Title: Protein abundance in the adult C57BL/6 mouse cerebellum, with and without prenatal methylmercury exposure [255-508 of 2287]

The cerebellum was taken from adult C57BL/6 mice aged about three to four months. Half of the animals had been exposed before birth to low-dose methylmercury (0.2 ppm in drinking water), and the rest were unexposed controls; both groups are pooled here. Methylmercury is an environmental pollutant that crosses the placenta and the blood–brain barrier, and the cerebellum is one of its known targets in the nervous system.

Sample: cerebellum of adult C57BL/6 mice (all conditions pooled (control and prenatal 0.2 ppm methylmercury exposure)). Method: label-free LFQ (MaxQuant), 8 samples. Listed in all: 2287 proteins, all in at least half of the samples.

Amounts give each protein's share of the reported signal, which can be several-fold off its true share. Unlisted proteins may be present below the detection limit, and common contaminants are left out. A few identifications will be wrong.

rank	gene	protein_name	abundance (ppm)	seen_in
255	Eef2	Elongation factor 2	670	8/8
256	Fabp5	Fatty acid-binding protein 5	660	8/8
257	Atp6v0a1	V-type proton ATPase 116 kDa subunit a 1	660	8/8
258	Eif4h	Eukaryotic translation initiation factor 4H	660	8/8
259	Slc3a2	Amino acid transporter heavy chain SLC3A2	660	8/8
260	Ube2n	Ubiquitin-conjugating enzyme E2 N	650	8/8
261	Ptges3	Prostaglandin E synthase 3	650	8/8
262	Bcas1	Breast carcinoma-amplified sequence 1 homolog	650	8/8
263	Tlr13	Toll-like receptor 13	650	8/8
264	Ndufb10	NADH dehydrogenase [ubiquinone] 1 beta subcomplex subunit 10	650	8/8
265	Ank3	Ankyrin-3	650	8/8
266	Ank2	Ankyrin-2	640	8/8
267	Mapre2	Microtubule-associated protein RP/EB family member 2	640	8/8
268	Mtch2	Mitochondrial carrier homolog 2	640	8/8
269	Mag	Myelin-associated glycoprotein	630	8/8
270	Cadm4	Cell adhesion molecule 4	630	8/8
271	Ndrg3	Protein NDRG3	630	8/8
272	Rps18	Small ribosomal subunit protein uS13	630	8/8
273	St13	Hsc70-interacting protein	630	8/8
274	Srsf2	Serine/arginine-rich splicing factor 2	620	8/8
275	Ncl	Nucleolin	620	8/8
276	Ndufa12	NADH dehydrogenase [ubiquinone] 1 alpha subcomplex subunit 12	620	8/8
277	Bsg	Basigin	620	8/8
278	Lsm5	U6 snRNA-associated Sm-like protein LSm5	620	8/8
279	Capzb	F-actin-capping protein subunit beta	620	8/8
280	Hspa4l	Heat shock 70 kDa protein 4L	620	8/8
281	Slc6a11	Sodium- and chloride-dependent GABA transporter 3	610	8/8
282	Ap2b1	AP-2 complex subunit beta	610	8/8
283	Pitpna	Phosphatidylinositol transfer protein alpha isoform	610	8/8
284	Hp1bp3	Heterochromatin protein 1-binding protein 3	610	8/8
285	Npm1	Nucleophosmin	610	8/8
286	Pfn2	Profilin-2	610	8/8
287	Epb41l2	Band 4.1-like protein 2	610	8/8
288	Lsamp	Limbic system-associated membrane protein	600	8/8
289	Cisd1	CDGSH iron-sulfur domain-containing protein 1	600	8/8
290	Lgalsl	Galectin-related protein	600	8/8
291	Pls1	Plastin-1	600	8/8
292	Aldh1a1	Aldehyde dehydrogenase 1A1	600	8/8
293	Mical3	[F-actin]-monooxygenase MICAL3	600	8/8
294	Atp6v1g2	V-type proton ATPase subunit G 2	600	8/8
295	Rpsa	Small ribosomal subunit protein uS2	600	8/8
296	Atp6v1h	V-type proton ATPase subunit H	590	8/8
297	Napb	Beta-soluble NSF attachment protein	590	8/8
298	G6pdx	Glucose-6-phosphate 1-dehydrogenase X	580	8/8
299	Ndufa8	NADH dehydrogenase [ubiquinone] 1 alpha subcomplex subunit 8	580	8/8
300	Tceal3	Transcription elongation factor A protein-like 3	580	8/8
301	Acsbg1	Long-chain-fatty-acid--CoA ligase ACSBG1	580	8/8
302	Cplx1	Complexin-1	580	8/8
303	Arpc3	Actin-related protein 2/3 complex subunit 3	580	8/8
304	Rab7a	Ras-related protein Rab-7a	580	8/8
305	Add1	Alpha-adducin	580	8/8
306	Itsn1	Intersectin-1	570	8/8
307	Gfap	Glial fibrillary acidic protein	570	8/8
308	Tnr	Tenascin-R	570	8/8
309	Atp1b3	Sodium/potassium-transporting ATPase subunit beta-3	570	8/8
310	Pitpnc1	Cytoplasmic phosphatidylinositol transfer protein 1	570	8/8
311	Dync1h1	Cytoplasmic dynein 1 heavy chain 1	570	8/8
312	Erp29	Endoplasmic reticulum resident protein 29	570	8/8
313	Prpf8	Pre-mRNA-processing-splicing factor 8	570	8/8
314	Stmn1	Stathmin	560	8/8
315	Septin3	Neuronal-specific septin-3	560	8/8
316	Tomm70	Mitochondrial import receptor subunit TOM70	560	8/8
317	Slc32a1	Vesicular inhibitory amino acid transporter	560	8/8
318	Rps21	Small ribosomal subunit protein eS21	560	8/8
319	Uqcrb	Cytochrome b-c1 complex subunit 7	550	8/8
320	Ndufc2	NADH dehydrogenase [ubiquinone] 1 subunit C2	550	8/8
321	Epb41l3	Band 4.1-like protein 3	550	8/8
322	Rab2a	Ras-related protein Rab-2A	550	8/8
323	Efhd2	EF-hand domain-containing protein D2	550	8/8
324	Chchd3	MICOS complex subunit Mic19	550	8/8
325	Actr2	Actin-related protein 2	540	8/8
326	Tmsb10/Tmsb4x	Thymosin beta-10	540	7/8
327	Ube2v1	Ubiquitin-conjugating enzyme E2 variant 1	540	8/8
328	Akt2	RAC-beta serine/threonine-protein kinase	540	7/8
329	Rpl24	Large ribosomal subunit protein eL24	540	8/8
330	H1-5	Histone H1.5	540	8/8
331	Snca	Alpha-synuclein	540	8/8
332	Bin1	Myc box-dependent-interacting protein 1	540	8/8
333	Msn	Moesin	530	8/8
334	Hsp90b1	Endoplasmin	530	8/8
335	Naxe	NAD(P)H-hydrate epimerase	530	8/8
336	Actr1b	Beta-centractin	530	8/8
337	Pgm1	Phosphoglucomutase-1	530	8/8
338	Ndufb9	NADH dehydrogenase [ubiquinone] 1 beta subcomplex subunit 9	530	8/8
339	H1-0	Histone H1.0	530	8/8
340	Anxa6	Annexin A6	530	8/8
341	H3-3a/H3c2/H3c1/…	Histone H3.3	530	8/8
342	Scrn1	Secernin-1	520	8/8
343	Map4	Microtubule-associated protein 4	520	8/8
344	Prxl2a	Peroxiredoxin-like 2A	520	8/8
345	Rap1b	Ras-related protein Rap-1b	510	8/8
346	Napg	Gamma-soluble NSF attachment protein	510	8/8
347	Psip1	PC4 and SFRS1-interacting protein	510	8/8
348	Eif5a	Eukaryotic translation initiation factor 5A-1	510	8/8
349	Tst	Thiosulfate sulfurtransferase	510	8/8
350	Pakap	PALM2-AKAP2 fusion protein	510	8/8
351	Lxn	Latexin	500	8/8
352	Slc1a6	Excitatory amino acid transporter 4	500	8/8
353	Cadps	Calcium-dependent secretion activator 1	500	8/8
354	Srsf1	Serine/arginine-rich splicing factor 1	500	8/8
355	Camk2d	Calcium/calmodulin-dependent protein kinase type II subunit delta	500	8/8
356	Phb2	Prohibitin-2	500	8/8
357	Rpl7	Large ribosomal subunit protein uL30	500	8/8
358	Psd3	PH and SEC7 domain-containing protein 3	500	8/8
359	Ppib	Peptidyl-prolyl cis-trans isomerase B	490	8/8
360	Pcp2	Purkinje cell protein 2	490	8/8
361	Nap1l4	Nucleosome assembly protein 1-like 4	490	8/8
362	Eps15	Epidermal growth factor receptor substrate 15	490	8/8
363	Uqcrq	Cytochrome b-c1 complex subunit 8	490	8/8
364	Vapb	Vesicle-associated membrane protein-associated protein B	490	8/8
365	Kctd12	BTB/POZ domain-containing protein KCTD12	480	8/8
366	Rps4x	Small ribosomal subunit protein eS4	480	8/8
367	Tf	Serotransferrin	480	8/8
368	Nme2	Nucleoside diphosphate kinase B	470	8/8
369	Eef1g	Elongation factor 1-gamma	470	8/8
370	Dlg3	Disks large homolog 3	470	8/8
371	Vat1l	Synaptic vesicle membrane protein VAT-1 homolog-like	470	8/8
372	Apoo	MICOS complex subunit Mic26	470	8/8
373	Phgdh	D-3-phosphoglycerate dehydrogenase	470	8/8
374	H4c1	Histone H4	470	8/8
375	Map1b	Microtubule-associated protein 1B	470	8/8
376	Cand1	Cullin-associated NEDD8-dissociated protein 1	470	8/8
377	Cct8	T-complex protein 1 subunit theta	460	8/8
378	Actr3	Actin-related protein 3	460	8/8
379	Fkbp2	Peptidyl-prolyl cis-trans isomerase FKBP2	460	8/8
380	Acin1	Apoptotic chromatin condensation inducer in the nucleus	460	8/8
381	Eef1a2	Elongation factor 1-alpha 2	460	8/8
382	Srsf7	Serine/arginine-rich splicing factor 7	460	8/8
383	Rpl14	Large ribosomal subunit protein eL14	460	8/8
384	Lin7c	Protein lin-7 homolog C	460	8/8
385	Hepacam	Hepatic and glial cell adhesion molecule	460	8/8
386	Etfb	Electron transfer flavoprotein subunit beta	460	8/8
387	Nipsnap1	Protein NipSnap homolog 1	460	8/8
388	Ap2a2	AP-2 complex subunit alpha-2	450	8/8
389	Micos13	MICOS complex subunit MIC13	450	8/8
390	Rpl26	Large ribosomal subunit protein uL24	450	8/8
391	Hnrnpa1	Heterogeneous nuclear ribonucleoprotein A1	450	8/8
392	Taldo1	Transaldolase	450	8/8
393	Myl6	Myosin light polypeptide 6	450	8/8
394	Nudcd3	NudC domain-containing protein 3	440	7/8
395	Rpl27a	Large ribosomal subunit protein uL15	440	8/8
396	Myef2	Myelin expression factor 2	440	8/8
397	Arf3/Arf1/Arf2	ADP-ribosylation factor 3	440	8/8
398	Cct3	T-complex protein 1 subunit gamma	440	8/8
399	Rbm3	RNA-binding protein 3	440	8/8
400	Map2	Microtubule-associated protein 2	430	8/8
401	Gnai2	Guanine nucleotide-binding protein G(i) subunit alpha-2	430	8/8
402	Cd47	Leukocyte surface antigen CD47	430	8/8
403	Vcan	Versican core protein	430	8/8
404	Akr1b1	Aldo-keto reductase family 1 member B1	430	8/8
405	Ctsd	Cathepsin D	430	8/8
406	Rps6	Small ribosomal subunit protein eS6	420	8/8
407	Akr1a1	Aldo-keto reductase family 1 member A1	420	8/8
408	Cttn	Src substrate cortactin	420	8/8
409	Rpl27	Large ribosomal subunit protein eL27	420	8/8
410	Cct6a	T-complex protein 1 subunit zeta	420	8/8
411	Adh5	Alcohol dehydrogenase class-3	420	8/8
412	Palm	Paralemmin-1	420	8/8
413	Rps20	Small ribosomal subunit protein uS10	420	8/8
414	Nrcam	Neuronal cell adhesion molecule	410	8/8
415	Rpl8	Large ribosomal subunit protein uL2	410	8/8
416	Pabpc1	Polyadenylate-binding protein 1	410	8/8
417	Fth1	Ferritin heavy chain	410	8/8
418	Kif5b	Kinesin-1 heavy chain	410	8/8
419	Pdxk	Pyridoxal kinase	410	8/8
420	Gnai1	Guanine nucleotide-binding protein G(i) subunit alpha-1	410	8/8
421	Rhob	Rho-related GTP-binding protein RhoB	410	7/8
422	Rab1b	Ras-related protein Rab-1B	410	8/8
423	Impa1	Inositol monophosphatase 1	410	8/8
424	Ddt	D-dopachrome decarboxylase	410	8/8
425	Septin8	Septin-8	410	8/8
426	Map2k1	Dual specificity mitogen-activated protein kinase kinase 1	410	8/8
427	Dpp6	A-type potassium channel modulatory protein DPP6	410	8/8
428	Scamp5	Secretory carrier-associated membrane protein 5	410	8/8
429	Rhog	Rho-related GTP-binding protein RhoG	410	8/8
430	Wdr1	WD repeat-containing protein 1	400	8/8
431	Hdhd2	Haloacid dehalogenase-like hydrolase domain-containing protein 2	400	8/8
432	Cmpk1	UMP-CMP kinase	400	8/8
433	Cnbp	CCHC-type zinc finger nucleic acid binding protein	400	8/8
434	Cnrip1	CB1 cannabinoid receptor-interacting protein 1	400	8/8
435	Rps8	Small ribosomal subunit protein eS8	400	8/8
436	Srsf4	Serine/arginine-rich splicing factor 4	400	8/8
437	Septin4	Septin-4	400	8/8
438	Ap2a1	AP-2 complex subunit alpha-1	400	8/8
439	Hnrnpc	Heterogeneous nuclear ribonucleoproteins C1/C2	400	8/8
440	Dnm3	Dynamin-3	400	8/8
441	Rph3a	Rabphilin-3A	400	8/8
442	Fkbp4	Peptidyl-prolyl cis-trans isomerase FKBP4	390	8/8
443	Rpl13	Large ribosomal subunit protein eL13	390	8/8
444	Hnrnpab	Heterogeneous nuclear ribonucleoprotein A/B	390	8/8
445	Rab10	Ras-related protein Rab-10	390	8/8
446	Ehd1	EH domain-containing protein 1	390	8/8
447	Mapre3	Microtubule-associated protein RP/EB family member 3	380	8/8
448	Prep	Prolyl endopeptidase	380	8/8
449	Basp1	Brain acid soluble protein 1	380	8/8
450	Rpl6	Large ribosomal subunit protein eL6	380	8/8
451	Atp6v1d	V-type proton ATPase subunit D	380	8/8
452	Myo5a	Unconventional myosin-Va	380	8/8
453	Ap2s1	AP-2 complex subunit sigma	380	8/8
454	Cct2	T-complex protein 1 subunit beta	380	8/8
455	Hdgfl3	Hepatoma-derived growth factor-related protein 3	380	8/8
456	Hnrnpm	Heterogeneous nuclear ribonucleoprotein M	370	8/8
457	Acly	ATP-citrate synthase	370	8/8
458	Cntnap1	Contactin-associated protein 1	370	8/8
459	Ddx3x/D1Pas1	ATP-dependent RNA helicase DDX3X	370	8/8
460	Rpl4	Large ribosomal subunit protein uL4	370	8/8
461	Ndufb3	NADH dehydrogenase [ubiquinone] 1 beta subcomplex subunit 3	370	8/8
462	Rps27/Rps27l	Small ribosomal subunit protein eS27	370	8/8
463	Tardbp	TAR DNA-binding protein 43	370	8/8
464	Dbn1	Drebrin	370	8/8
465	Myh10	Myosin-10	370	8/8
466	Acyp2	Acylphosphatase-2	370	8/8
467	Dnm1l	Dynamin-1-like protein	370	8/8
468	Rps9	Small ribosomal subunit protein uS4	370	8/8
469	Ermn	Ermin	370	8/8
470	Ccar2	Cell cycle and apoptosis regulator protein 2	370	8/8
471	Them4	Acyl-coenzyme A thioesterase THEM4	370	8/8
472	Pafah1b2	Platelet-activating factor acetylhydrolase IB subunit alpha2	370	8/8
473	Usp5	Ubiquitin carboxyl-terminal hydrolase 5	360	8/8
474	Rps16	Small ribosomal subunit protein uS9	360	8/8
475	Rps3	Small ribosomal subunit protein uS3	360	8/8
476	P4hb	Protein disulfide-isomerase	360	8/8
477	Esd	S-formylglutathione hydrolase	360	8/8
478	Oxr1	Oxidation resistance protein 1	360	8/8
479	Tpt1	Translationally-controlled tumor protein	360	8/8
480	Rpl15	Large ribosomal subunit protein eL15	360	8/8
481	Rpl7a	Large ribosomal subunit protein eL8	360	8/8
482	Ptprz1	Receptor-type tyrosine-protein phosphatase zeta	360	8/8
483	Ppp5c	Serine/threonine-protein phosphatase 5	360	8/8
484	Mapk1	Mitogen-activated protein kinase 1	360	8/8
485	Nucks1	Nuclear ubiquitous casein and cyclin-dependent kinase substrate 1	360	8/8
486	Rps12	Small ribosomal subunit protein eS12	350	8/8
487	Cdc42ep4	Cdc42 effector protein 4	350	8/8
488	Grk2	Beta-adrenergic receptor kinase 1	350	8/8
489	Aldh1l1	Cytosolic 10-formyltetrahydrofolate dehydrogenase	350	8/8
490	Acyp1	Acylphosphatase-1	350	8/8
491	Skp1	S-phase kinase-associated protein 1	350	8/8
492	Rpl3	Large ribosomal subunit protein uL3	350	8/8
493	Rab11b/Rab11a	Ras-related protein Rab-11B	350	8/8
494	Dnajc11	DnaJ homolog subfamily C member 11	350	8/8
495	Syngr3	Synaptogyrin-3	340	8/8
496	Elavl1	ELAV-like protein 1	340	8/8
497	Srrm1	Serine/arginine repetitive matrix protein 1	340	7/8
498	Synj1	Synaptojanin-1	340	8/8
499	Atp6v1c1	V-type proton ATPase subunit C 1	340	8/8
500	Coro1c	Coronin-1C	340	8/8
501	Eif4a2	Eukaryotic initiation factor 4A-II	340	8/8
502	Slc17a7	Vesicular glutamate transporter 1	340	8/8
503	Epdr1	Mammalian ependymin-related protein 1	330	8/8
504	Nebl	LIM zinc-binding domain-containing Nebulette	330	8/8
505	Lgals1	Galectin-1	330	8/8
506	Hsph1	Heat shock protein 105 kDa	330	8/8
507	Kpnb1	Importin subunit beta-1	330	8/8
508	Pcmt1	Protein-L-isoaspartate(D-aspartate) O-methyltransferase	330	8/8